**Plasmodium falciparum PF3D7_0605500 – Cyclin dependent kinase binding protein, putative**

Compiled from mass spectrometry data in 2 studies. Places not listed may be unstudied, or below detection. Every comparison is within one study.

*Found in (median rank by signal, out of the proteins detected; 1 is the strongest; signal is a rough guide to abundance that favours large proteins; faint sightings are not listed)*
  cultured cells (Plasmodium falciparum with Homo sapiens)  rank 1600 of 2500 (1 study)
  gametocytes  rank 2600 of 4300 (1 study)
  cultured cells  rank 2600 of 4200 (1 study)